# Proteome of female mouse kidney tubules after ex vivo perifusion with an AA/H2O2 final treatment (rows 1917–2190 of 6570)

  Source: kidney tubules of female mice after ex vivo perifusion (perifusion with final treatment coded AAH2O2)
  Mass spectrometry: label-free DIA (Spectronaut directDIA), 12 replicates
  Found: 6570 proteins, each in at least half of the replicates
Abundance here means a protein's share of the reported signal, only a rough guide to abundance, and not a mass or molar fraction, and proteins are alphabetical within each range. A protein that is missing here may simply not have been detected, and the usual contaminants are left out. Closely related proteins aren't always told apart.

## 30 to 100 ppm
  Aacs – Acetoacetyl-CoA synthetase [Q9D2R0]
  Aars1 – Alanine--tRNA ligase, cytoplasmic [Q8BGQ7]
  Abca3 – Phospholipid-transporting ATPase ABCA3 [Q8R420]
  Abcb10 – ATP-binding cassette sub-family B member 10, mitochondrial [Q9JI39]
  Ablim1 – Actin-binding LIM protein 1 [Q8K4G5]
  Acbd3 – Golgi resident protein GCP60 [Q8BMP6]
  Actbl2 – Beta-actin-like protein 2 [Q8BFZ3]
  Actr10 – Actin-related protein 10 [Q9QZB7]
  Acyp1 – Acylphosphatase-1 [P56376]
  Afdn – Afadin [Q9QZQ1]
  Afg1l – AFG1-like ATPase [Q3V384]
  Agps – Alkyldihydroxyacetonephosphate synthase, peroxisomal [Q8C0I1]
  Aimp1 – Aminoacyl tRNA synthase complex-interacting multifunctional protein 1 [P31230]
  Akap1 – A-kinase anchor protein 1, mitochondrial [O08715]
  Akr1b8 – Aldose reductase-related protein 2 [P45377]
  Ano6 – Anoctamin-6 [Q6P9J9]
  Anp32b – Acidic leucine-rich nuclear phosphoprotein 32 family member B [Q9EST5]
  Ap3d1 – AP-3 complex subunit delta-1 [O54774]
  Apex1 – DNA repair nuclease/redox regulator APEX1 [P28352]
  Apoa4 – Apolipoprotein A-IV [P06728]
  Araf – Serine/threonine-protein kinase A-Raf [P04627]
  Arl1 – ADP-ribosylation factor-like protein 1 [P61211]
  Atl3 – Atlastin-3 [Q91YH5]
  Atp1b3 – Sodium/potassium-transporting ATPase subunit beta-3 [P97370]
  Aup1 – Lipid droplet-regulating VLDL assembly factor AUP1 [P70295]
  Avl9 – Late secretory pathway protein AVL9 homolog [Q80U56]
  Baiap2 – BAR/IMD domain-containing adapter protein 2 [Q8BKX1]
  Bclaf1 – Bcl-2-associated transcription factor 1 [Q8K019]
  Bcs1l – Mitochondrial chaperone BCS1 [Q9CZP5]
  Bloc1s5 – Biogenesis of lysosome-related organelles complex 1 subunit 5 [Q8R015]
  Bltp3a – Bridge-like lipid transfer protein family member 3A [B2KF50]
  Boc – Brother of CDO [Q6AZB0]
  Cadm4 – Cell adhesion molecule 4 [Q8R464]
  Carhsp1 – Calcium-regulated heat stable protein 1 [Q9CR86]
  Ccdc47 – PAT complex subunit CCDC47 [Q9D024]
  Ccdc93 – Coiled-coil domain-containing protein 93 [Q7TQK5]
  Cdh2 – Cadherin-2 [P15116]
  Cdipt – CDP-diacylglycerol--inositol 3-phosphatidyltransferase [Q8VDP6]
  Cers2 – Ceramide synthase 2 [Q924Z4]
  Chia – Acidic mammalian chitinase [Q91XA9]
  Chil3 – Chitinase-like protein 3 [O35744]
  Chmp2a – Charged multivesicular body protein 2a [Q9DB34]
  Clp1 – Polyribonucleotide 5'-hydroxyl-kinase Clp1 [Q99LI9]
  Cope – Coatomer subunit epsilon [O89079]
  Coq6 – Ubiquinone biosynthesis monooxygenase COQ6, mitochondrial [Q8R1S0]
  Coro7 – Coronin-7 [Q9D2V7]
  Cpped1 – Serine/threonine-protein phosphatase CPPED1 [Q8BFS6]
  Cpsf6 – Cleavage and polyadenylation specificity factor subunit 6 [Q6NVF9]
  Cr1l – Complement component receptor 1-like protein [Q64735]
  Crocc – Rootletin [Q8CJ40]
  Csde1 – Cold shock domain-containing protein E1 [Q91W50]
  Cstb – Cystatin-B [Q62426]
  Ctbp1 – C-terminal-binding protein 1 [O88712]
  Cul2 – Cullin-2 [Q9D4H8]
  Cwc22 – Pre-mRNA-splicing factor CWC22 homolog [Q8C5N3]
  Cyb5r4 – Cytochrome b5 reductase 4 [Q3TDX8]
  Cyp2j11 – Cytochrome P450, family 2, subfamily j, polypeptide 11 [Q3UNV2]
  Czib – CXXC motif containing zinc binding protein [Q8BHG2]
  Dars2 – Aspartate--tRNA ligase, mitochondrial [Q8BIP0]
  Dhrs3 – Short-chain dehydrogenase/reductase 3 [O88876]
  Dhrs7b – Dehydrogenase/reductase SDR family member 7B [Q99J47]
  Dhx15 – ATP-dependent RNA helicase DHX15 [O35286]
  Diablo – Diablo IAP-binding mitochondrial protein [Q9JIQ3]
  Dnajc12 – DnaJ homolog subfamily C member 12 [Q9R022]
  Drg2 – Developmentally-regulated GTP-binding protein 2 [Q9QXB9]
  Dync1i2 – Cytoplasmic dynein 1 intermediate chain 2 [O88487]
  Ears2 – Nondiscriminating glutamyl-tRNA synthetase EARS2, mitochondrial [Q9CXJ1]
  Eefsec – Selenocysteine-specific elongation factor [Q9JHW4]
  Eif2a – Eukaryotic translation initiation factor 2A [Q8BJW6]
  Eif2s3x – Eukaryotic translation initiation factor 2 subunit 3, X-linked [Q9Z0N1]
  Eif3f – Eukaryotic translation initiation factor 3 subunit F [Q9DCH4]
  Eif3k – Eukaryotic translation initiation factor 3 subunit K [Q9DBZ5]
  Eif4a2 – Eukaryotic initiation factor 4A-II [P10630]
  Eif6 – Eukaryotic translation initiation factor 6 [O55135]
  Elp1 – Elongator complex protein 1 [Q7TT37]
  Eps8 – Epidermal growth factor receptor kinase substrate 8 [Q08509]
  Erc1 – ELKS/Rab6-interacting/CAST family member 1 [Q99MI1]
  Ewsr1 – RNA-binding protein EWS [Q61545]
  Exoc3l2 – Exocyst complex component 3-like 2 [D3YUP5]
  F8a1 – 40-kDa huntingtin-associated protein [Q00558]
  Fam98b – Protein FAM98B [Q80VD1]
  Fars2 – Phenylalanine--tRNA ligase, mitochondrial [Q99M01]
  Fasn – Fatty acid synthase [P19096]
  Fastkd2 – FAST kinase domain-containing protein 2, mitochondrial [Q922E6]
  Fbn1 – Fibrillin-1 [Q61554]
  Fdx2 – Ferredoxin-2, mitochondrial [Q9CPW2]
  Fkbp11 – Peptidyl-prolyl cis-trans isomerase FKBP11 [Q9D1M7]
  Flad1 – FAD synthase [Q8R123]
  Flvcr2 – Choline/ethanolamine transporter FLVCR2 [Q91X85]
  Frmd8 – FERM domain-containing protein 8 [Q3UFK8]
  G3bp1 – Ras GTPase-activating protein-binding protein 1 [P97855]
  Gak – Cyclin-G-associated kinase [Q99KY4]
  Gbe1 – 1,4-alpha-glucan-branching enzyme [Q9D6Y9]
  Gfm2 – Ribosome-releasing factor 2, mitochondrial [Q8R2Q4]
  Gimap4 – GTPase IMAP family member 4 [Q99JY3]
  Glul – Glutamine synthetase [P15105]
  Gmpr – GMP reductase 1 [Q9DCZ1]
  Gna13 – Guanine nucleotide-binding protein subunit alpha-13 [P27601]
  Gnai3 – Guanine nucleotide-binding protein G(i) subunit alpha-3 [Q9DC51]
  Gsk3a – Glycogen synthase kinase-3 alpha [Q2NL51]
  Gtf2i – General transcription factor II-I [Q9ESZ8]
  Gusb – Beta-glucuronidase [P12265]
  H2ac21 – Histone H2A type 2-B [Q64522]
  Hcfc1 – Host cell factor 1 [Q61191]
  Hdc – Histidine decarboxylase [P23738]
  Hdgfl2 – Hepatoma-derived growth factor-related protein 2 [Q3UMU9]
  Hgsnat – Heparan-alpha-glucosaminide N-acetyltransferase [Q3UDW8]
  Hmgcs1 – Hydroxymethylglutaryl-CoA synthase, cytoplasmic [Q8JZK9]
  Hnmt – Histamine N-methyltransferase [Q91VF2]
  Hnrnph3 – Heterogeneous nuclear ribonucleoprotein H3 [D3YWT1]
  Hspb1 – Heat shock protein beta-1 [P14602]
  Htatip2 – Protein HTATIP2 [Q9Z2G9]
  Iba57 – Iron-sulfur cluster assembly factor IBA57, mitochondrial [Q8CAK1]
  Itgav – Integrin alpha-V [P43406]
  Ivns1abp – Influenza virus NS1A-binding protein homolog [Q920Q8]
  Iyd – Iodotyrosine deiodinase 1 [Q9DCX8]
  Kcnj10 – ATP-sensitive inward rectifier potassium channel 10 [Q9JM63]
  Kctd12 – BTB/POZ domain-containing protein KCTD12 [Q6WVG3]
  Kif13b – Kinesin family member 13B [A0A286YCV9]
  Kif21a – Kinesin-like protein KIF21A [Q9QXL2]
  Kl – Klotho [O35082]
  Kras – GTPase KRas [P32883]
  Krt8 – Keratin, type II cytoskeletal 8 [P11679]
  Lclat1 – Lysocardiolipin acyltransferase 1 [Q3UN02]
  Lmf1 – Lipase maturation factor 1 [Q3U3R4]
  Luc7l – Putative RNA-binding protein Luc7-like 1 [Q9CYI4]
  Macrod1 – ADP-ribose glycohydrolase MACROD1 [Q922B1]
  Map1lc3b – Microtubule-associated protein 1 light chain 3 beta [Q9CQV6]
  Map2k6 – Dual specificity mitogen-activated protein kinase kinase 6 [P70236]
  Mia2 – Melanoma inhibitory activity protein 2 [Q91ZV0]
  Mipep – Mitochondrial intermediate peptidase [A6H611]
  Mix23 – Protein MIX23 [Q8R3Q6]
  Mpv17 – Mitochondrial inner membrane protein Mpv17 [P19258]
  Mrpl1 – Large ribosomal subunit protein uL1m [Q99N96]
  Mrpl2 – Large ribosomal subunit protein uL2m [Q9D773]
  Mrpl21 – Large ribosomal subunit protein bL21m [Q9D1N9]
  Mrpl22 – Large ribosomal subunit protein uL22m [Q8BU88]
  Mrpl27 – Large ribosomal subunit protein bL27m [Q99N92]
  Mrpl30 – Large ribosomal subunit protein uL30m [Q9D7N6]
  Mrpl4 – Large ribosomal subunit protein uL4m [Q9DCU6]
  Mrpl44 – Large ribosomal subunit protein mL44 [Q9CY73]
  Mrpl53 – Large ribosomal subunit protein mL53 [Q9D1H8]
  Mrps17 – Small ribosomal subunit protein uS17m [Q9CQE3]
  Mrps21 – Small ribosomal subunit protein bS21m [P58059]
  Mrps25 – Small ribosomal subunit protein mS25 [Q9D125]
  Msi2 – RNA-binding protein Musashi homolog 2 [Q920Q6]
  Mt-Cyb – Cytochrome b [P00158]
  Mtfr1l – Mitochondrial fission regulator 1-like [Q9CWE0]
  Myg1 – MYG1 exonuclease [Q9JK81]
  Myh14 – Myosin-14 [Q6URW6]
  Myo18a – Unconventional myosin-XVIIIa [Q9JMH9]
  Ncald – Neurocalcin-delta [Q91X97]
  Ncstn – Nicastrin [P57716]
  Ndrg2 – Protein NDRG2 [Q9QYG0]
  Necap2 – Adaptin ear-binding coat-associated protein 2 [Q9D1J1]
  Nes – Nestin [Q6P5H2]
  Nphs2 – Podocin [Q91X05]
  Nubp2 – Cytosolic Fe-S cluster assembly factor NUBP2 [Q9R061]
  Nudcd2 – NudC domain-containing protein 2 [Q9CQ48]
  Nup98 – Nuclear pore complex protein Nup98-Nup96 [Q6PFD9]
  Opa3 – Optic atrophy 3 protein homolog [Q505D7]
  Ormdl2 – ORM1-like protein 2 [Q9CQZ0]
  Osgep – tRNA N6-adenosine threonylcarbamoyltransferase [Q8BWU5]
  Oxnad1 – Oxidoreductase NAD-binding domain-containing protein 1 [Q8VE38]
  Oxsm – 3-oxoacyl-[acyl-carrier-protein] synthase, mitochondrial [Q9D404]
  Oxsr1 – Serine/threonine-protein kinase OSR1 [Q6P9R2]
  Pafah1b3 – Platelet-activating factor acetylhydrolase IB subunit alpha1 [Q61205]
  Palld – Palladin [Q9ET54]
  Papss1 – Bifunctional 3'-phosphoadenosine 5'-phosphosulfate synthase 1 [Q60967]
  Pard6b – Partitioning defective 6 homolog beta [Q9JK83]
  Pawr – PRKC apoptosis WT1 regulator protein [Q925B0]
  Pcbp1 – Poly(rC)-binding protein 1 [P60335]
  Pcmt1 – Protein-L-isoaspartate(D-aspartate) O-methyltransferase [P23506]
  Pcna – Proliferating cell nuclear antigen [P17918]
  Pcnp – PEST proteolytic signal-containing nuclear protein [Q6P8I4]
  Pdlim5 – PDZ and LIM domain protein 5 [Q8CI51]
  Pea15 – Astrocytic phosphoprotein PEA-15 [Q62048]
  Pgam5 – Serine/threonine-protein phosphatase PGAM5, mitochondrial [Q8BX10]
  Pgp – Glycerol-3-phosphate phosphatase [Q8CHP8]
  Phgdh – D-3-phosphoglycerate dehydrogenase [Q61753]
  Pigs – GPI-anchor transamidase component PIGS [Q6PD26]
  Pon3 – Serum paraoxonase/lactonase 3 [Q62087]
  Ppp1cc – Serine/threonine-protein phosphatase PP1-gamma catalytic subunit [P63087]
  Ppp2ca – Serine/threonine-protein phosphatase 2A catalytic subunit alpha isoform [P63330]
  Ppp6r3 – Serine/threonine-protein phosphatase 6 regulatory subunit 3 [Q922D4]
  Prdx4 – Peroxiredoxin-4 [O08807]
  Prkaa2 – 5'-AMP-activated protein kinase catalytic subunit alpha-2 [Q8BRK8]
  Prmt5 – Protein arginine N-methyltransferase 5 [Q8CIG8]
  Prpf38b – Pre-mRNA-splicing factor 38B [Q80SY5]
  Prps1 – Ribose-phosphate pyrophosphokinase 1 [Q9D7G0]
  Prrc1 – Protein PRRC1 [Q3UPH1]
  Psat1 – Phosphoserine aminotransferase [Q99K85]
  Psmd8 – 26S proteasome non-ATPase regulatory subunit 8 [Q9CX56]
  Ptpa – Serine/threonine-protein phosphatase 2A activator [P58389]
  Pts – 6-pyruvoyl tetrahydrobiopterin synthase [Q9R1Z7]
  Pycr2 – Pyrroline-5-carboxylate reductase 2 [Q922Q4]
  Qprt – Nicotinate-nucleotide pyrophosphorylase [carboxylating] [Q91X91]
  Rabif – Guanine nucleotide exchange factor MSS4 [Q91X96]
  Rad23a – UV excision repair protein RAD23 homolog A [P54726]
  Rbm39 – RNA-binding protein 39 [Q8VH51]
  Rbpms2 – RNA-binding protein with multiple splicing 2 [Q8VC52]
  Rer1 – Protein RER1 [Q9CQU3]
  Rps10 – Small ribosomal subunit protein eS10 [P63325]
  Rraga – Ras-related GTP-binding protein A [Q80X95]
  Rragd – Ras-related GTP-binding protein D [Q7TT45]
  S100a10 – Protein S100-A10 [P08207]
  Scamp3 – Secretory carrier-associated membrane protein 3 [O35609]
  Sec13 – Protein SEC13 homolog [Q9D1M0]
  Sec16a – Protein transport protein Sec16A [E9QAT4]
  Sec23a – Protein transport protein Sec23A [Q01405]
  Sec23b – Protein transport protein Sec23B [Q9D662]
  Sec24a – Protein transport protein Sec24A [Q3U2P1]
  Serpinh1 – Serpin H1 [P19324]
  Sf3b6 – Splicing factor 3B subunit 6 [P59708]
  Sh3bgrl – Adapter Sh3bgrl [Q9JJU8]
  Skic8 – Superkiller complex protein 8 [Q9ERF3]
  Slc16a1 – Monocarboxylate transporter 1 [P53986]
  Slc16a12 – Monocarboxylate transporter 12 [Q8BGC3]
  Slc22a4 – Solute carrier family 22 member 4 [Q9Z306]
  Slc22a5 – Organic cation/carnitine transporter 2 [Q9Z0E8]
  Slc25a35 – Solute carrier family 25 member 35 [Q5SWT3]
  Slc25a36 – Solute carrier family 25 member 36 [Q922G0]
  Slc5a8 – Sodium-coupled monocarboxylate transporter 1 [Q8BYF6]
  Smim8 – Small integral membrane protein 8 [Q9CQQ0]
  Snap29 – Synaptosomal-associated protein 29 [Q9ERB0]
  Snf8 – Vacuolar-sorting protein SNF8 [Q9CZ28]
  Snrnp200 – U5 small nuclear ribonucleoprotein 200 kDa helicase [Q6P4T2]
  Snrnp70 – U1 small nuclear ribonucleoprotein 70 kDa [Q62376]
  Snrpa – U1 small nuclear ribonucleoprotein A [Q62189]
  Snrpf – Small nuclear ribonucleoprotein F [P62307]
  Snta1 – Alpha-1-syntrophin [Q61234]
  Snx4 – Sorting nexin-4 [Q91YJ2]
  Son – Protein SON [Q9QX47]
  Spag9 – C-Jun-amino-terminal kinase-interacting protein 4 [Q58A65]
  Spg7 – Mitochondrial inner membrane m-AAA protease component paraplegin [Q3ULF4]
  Srp72 – Signal recognition particle subunit SRP72 [F8VQC1]
  Srrm2 – Serine/arginine repetitive matrix protein 2 [Q8BTI8]
  Stx4 – Syntaxin-4 [P70452]
  Surf1 – Surfeit locus protein 1 [P09925]
  Surf6 – Surfeit locus protein 6 [P70279]
  Syngr2 – Synaptogyrin-2 [O55101]
  Tagln – Transgelin [P37804]
  Tbc1d10a – TBC1 domain family member 10A [P58802]
  Tfrc – Transferrin receptor protein 1 [Q62351]
  Thap4 – Peroxynitrite isomerase THAP4 [Q6P3Z3]
  Tial1 – Nucleolysin TIAR [P70318]
  Timm13 – Mitochondrial import inner membrane translocase subunit Tim13 [P62075]
  Tiprl – TIP41-like protein [Q8BH58]
  Tjp2 – Tight junction protein 2 [Q9Z0U1]
  Tm9sf2 – Transmembrane 9 superfamily member 2 [P58021]
  Tmco1 – Calcium load-activated calcium channel [Q921L3]
  Tmigd1 – Transmembrane and immunoglobulin domain-containing protein 1 [Q9D7L8]
  Tomm40 – Mitochondrial import receptor subunit TOM40 homolog [Q9QYA2]
  Top1 – DNA topoisomerase 1 [Q04750]
  Trabd – TraB domain-containing protein [Q99JY4]
  Trappc4 – Trafficking protein particle complex subunit 4 [Q9ES56]
  Trappc6b – Trafficking protein particle complex subunit 6B [Q9D289]
  Treh – Trehalase [Q9JLT2]
  Ttc17 – Tetratricopeptide repeat protein 17 [E9PVB5]
  Ttll12 – Tubulin--tyrosine ligase-like protein 12 [Q3UDE2]
  Uba3 – NEDD8-activating enzyme E1 catalytic subunit [Q8C878]
  Ubqln2 – Ubiquilin-2 [Q9QZM0]
  Ugt2b38 – UDP glucuronosyltransferase 2 family, polypeptide B38 [Q91WH2]
  Ugt3a1 – UDP-glucuronosyltransferase 3A1 [Q3UP75]
  Usp7 – Ubiquitin carboxyl-terminal hydrolase 7 [Q6A4J8]
  Vars2 – Valine--tRNA ligase, mitochondrial [Q3U2A8]
  Vps36 – Vacuolar protein-sorting-associated protein 36 [Q91XD6]
  Vps4b – Vacuolar protein sorting-associated protein 4B [P46467]
  Vwa5a – von Willebrand factor A domain-containing protein 5A [Q99KC8]
  Wars2 – Tryptophan--tRNA ligase, mitochondrial [Q9CYK1]
  Wdr81 – WD repeat-containing protein 81 [Q5ND34]
  Xpnpep2 – Xaa-Pro aminopeptidase 2 [B1AVD1]
  Znf207 – BUB3-interacting and GLEBS motif-containing protein ZNF207 [Q9JMD0]
  Znf326 – DBIRD complex subunit ZNF326 [O88291]